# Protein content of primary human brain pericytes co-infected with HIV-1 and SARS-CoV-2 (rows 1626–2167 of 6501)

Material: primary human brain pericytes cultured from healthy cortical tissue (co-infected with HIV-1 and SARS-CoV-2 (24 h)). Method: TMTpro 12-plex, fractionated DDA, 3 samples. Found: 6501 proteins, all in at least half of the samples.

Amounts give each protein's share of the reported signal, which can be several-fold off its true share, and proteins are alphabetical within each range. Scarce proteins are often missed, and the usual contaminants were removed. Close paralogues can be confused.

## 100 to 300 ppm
- ABCF2
- ACAD9
- ACAT2
- ACP2
- ACTL6A
- ACY1
- ADD3
- AFDN
- ALDH2
- ANO6
- ARFGAP2
- ATOX1
- ATP5MG
- ATP6V0D1
- ATXN10
- BAG6
- BAIAP2
- BPNT1
- BPNT2
- BZW2
- CARS2
- CCDC50
- CDC42EP4
- CDH13
- CHTOP
- CMAS
- CMPK2
- COA7
- COL1A1
- COPG2
- COPS5
- CPOX
- CPSF1
- CPSF3
- CSNK2A1
- CTSC
- CTTNBP2NL
- CYFIP1
- CYP51A1
- DCUN1D1
- DDX18
- DDX27
- DDX3X
- DNAJC10
- DNPEP
- DSG2
- EIF2B1
- EIF3K
- EIF3M
- EML2
- ENG
- EXOC1
- EXOC4
- EXOC7
- FABP4
- FAP
- FHOD1
- FIP1L1
- GAA
- GALK1
- GDI1
- GNG12
- GNL3
- GNPDA1
- GOLIM4
- GOSR2
- GTPBP4
- HARS2
- HDGFL3
- HIBCH
- HINT2
- HOOK3
- IFIT5
- IMPA1
- IWS1
- KPNA2
- KRI1
- KRR1
- MAD1L1
- MAGOH
- MAGT1
- MBNL1
- MCEE
- METAP1
- METAP2
- MFN2
- MMP14
- MRE11
- MRPL19
- MRPL37
- MRPL38
- MRPL43
- MRPS26
- MRPS35
- MRPS6
- MRPS9
- MRRF
- MRTO4
- MTA2
- MTAP
- MTHFD2
- MTX1
- MYL12B
- NAA10
- NAA25
- NAA50
- NAXE
- NCLN
- NDUFA12
- NDUFA13
- NDUFB4
- NDUFB7
- NDUFS5
- NFKB1
- NHERF2
- NIPSNAP3A
- NOP16
- NUP107
- NUP54
- NXF1
- OGFR
- OS9
- OSBP
- PACSIN3
- PAM16
- PAPSS1
- PCBP2
- PCDH7
- PCK2
- PDGFRB
- PFDN1
- PLD3
- POLR2A
- PPIL1
- PPT1
- PRP4K
- PRPF3
- PRPF4
- PSMB3
- PSMB5
- PSMD9
- PTMS
- PYM1
- RAB1B
- RAB27B
- RAB2A
- RABGAP1
- RAE1
- RBBP4
- RER1
- RHOC
- RMDN3
- RWDD1
- SARS2
- SCO1
- SCYL1
- SEC14L2
- SEC24A
- SEC61B
- SF3A2
- SF3B4
- SH3GLB2
- SKIC8
- SLC25A22
- SLC25A6
- SLC35A4
- SMU1
- SNRPF
- SNTB2
- SORBS2
- SORD
- SRSF10
- SRSF5
- STXBP3
- SUPT5H
- TAP1
- TCEA1
- THBS1
- TM9SF3
- TMT1A
- TNS2
- TOP2A
- TOR1AIP2
- TPM1
- TPX2
- TRIP12
- TSNAX
- TUBB2A
- TUBB4B
- TWF1
- U2AF1
- UBA52
- UBA7
- UBE2L6
- UBLCP1
- UBXN7
- UCHL5
- UFD1
- USP15
- VPS13C
- VPS26A
- VPS29
- WDR12
- WDR82
- YY1
- ZFR
- ZNF207

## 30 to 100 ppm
- AARS2
- ABHD12
- ACAP2
- ACBD5
- ACOT13
- ACP1
- ACSF2
- ADAM15
- ADI1
- ADPRS
- ADRM1
- AGK
- AGPS
- AIP
- AKAP8
- ALDH1A3
- ALDH3A1
- ALG5
- ANKHD1
- AOC3
- AP1B1
- AP3M1
- APOL3
- APP
- ARF3
- ARF4
- ARF6
- ARFGAP1
- ARHGAP18
- ARHGEF1
- ASMTL
- ATAD1
- ATP5F1D
- ATP5MJ
- ATP6V1G1
- BCAP29
- BCAT2
- BCS1L
- BET1
- BIN3
- BOP1
- BRD4
- BRIX1
- CAB39
- CARHSP1
- CARM1
- CCDC22
- CCDC93
- CCS
- CD81
- CDA
- CEBPB
- CEBPZ
- CELF1
- CEP170
- CETN2
- CFDP1
- CHCHD6
- CHID1
- CHMP1B
- CHMP2B
- CHMP5
- CISD1
- CLASP1
- CLCC1
- CLNS1A
- CLPTM1
- CLU
- CNTNAP1
- COMMD3
- COPS3
- COPS6
- COX6B1
- CPS1
- CRABP2
- CRELD1
- CRKL
- CSTF1
- CUL5
- CYRIB
- DAG1
- DCN
- DCTN3
- DDT
- DDX39A
- DDX60
- DENR
- DHCR7
- DIABLO
- DIDO1
- DNAJA3
- DNAJB4
- DNAJC11
- DNMT1
- DPM1
- DRG2
- DTD1
- DYNLL1
- ECHDC1
- EDC4
- EIF2B5
- EMC7
- EPN1
- ERH
- ETFDH
- EXOC2
- EXOC5
- FAHD2A
- FAM114A2
- FIS1
- FKBP11
- GAPVD1
- GCC2
- GCLC
- GLA
- GNL1
- GNL2
- GOLM1
- GPALPP1
- GPC6
- GRIPAP1
- GTF2F1
- GTF2F2
- GUK1
- HAT1
- HBS1L
- HEATR1
- HECTD1
- HEXIM1
- HIP1
- HMGA2
- HSD17B10
- HSPA2
- HTATSF1
- IDH3B
- IDH3G
- IFIH1
- IGBP1
- IRF2BPL
- IRF9
- ISOC1
- IST1
- KGD4
- KIF2A
- KPNA6
- LAMTOR1
- LANCL1
- LPP
- LRBA
- LSM2
- LSM6
- LSM7
- LXN
- LYPLAL1
- MAN2A1
- MAP1S
- MCCC2
- MCTS1
- MECP2
- MFF
- MGAT1
- MICOS13
- MPZL1
- MRPL13
- MRPL3
- MRPL30
- MRPL44
- MRPL53
- MRPL9
- MRPS15
- MRPS7
- MTOR
- MYH16
- NAE1
- NAV1
- NBAS
- NCAPD2
- NCBP1
- NCOR1
- NDC80
- NDUFA2
- NDUFAB1
- NDUFC2
- NDUFS7
- NEMF
- NFIC
- NIBAN1
- NLN
- NMI
- NMT1
- NPC1
- NUDCD1
- NUDCD3
- OCIAD2
- OGA
- OSTF1
- OXSR1
- P3H3
- PAF1
- PAXX
- PDCD10
- PDS5A
- PDS5B
- PFKM
- PGAM5
- PHF5A
- PI4K2A
- PITHD1
- PITPNB
- PLCB3
- PLPP3
- PLRG1
- PLSCR1
- PMM2
- PMVK
- PON2
- PPCS
- PPIC
- PPIH
- PPME1
- PPP1R10
- PPP1R12C
- PQBP1
- PRKAA1
- PROCR
- PRPF31
- PSMB10
- PSMB6
- PSMD10
- PTGS1
- PTK2B
- PTP4A2
- PTPA
- PTPN12
- PTPN23
- PTPRG
- PTRH2
- PURB
- PYCARD
- QDPR
- QPRT
- RAB21
- RAB31
- RAB34
- RAB35
- RAB5C
- RANBP3
- RAVER1
- RBM17
- RDH11
- RELA
- RHEB
- RIPK1
- RNF40
- RPA2
- RPAP3
- RPS27A
- RPS27L
- RPS29
- RRAS
- RRP1B
- S100A8
- S100A9
- SAMD9L
- SCCPDH
- SEL1L
- SEPHS1
- SEPTIN10
- SERPINB8
- SGSH
- SHFL
- SIL1
- SLC1A5
- SLC25A11
- SLC44A1
- SLC44A2
- SMAP
- SNAP29
- SNRNP40
- SNRPB
- SNX9
- SPR
- SPTLC1
- SRM
- SRSF2
- SRXN1
- STXBP5
- SUGP2
- SYAP1
- SYNE2
- SYNGR2
- TARDBP
- TARS2
- TBCD
- THOC1
- TIPRL
- TLN2
- TLR3
- TMEM126A
- TMEM14C
- TMEM245
- TNS3
- TOMM34
- TOMM40
- TP53I3
- TRA2A
- TRAPPC3
- TSG101
- TSPO
- TUBA1C
- TUBB3
- TXNDC17
- UBA3
- UBE2V2
- UBXN1
- UFM1
- UMPS
- UNC45A
- UPP1
- UROD
- USP9X
- UTP14A
- VPS45
- VPS4B
- VPS52
- VRK1
- VWA5A
- WASF2
- WBP2
- WDR43
- WTAP
- YARS2
- YME1L1
- ZC3H4
- ZPR1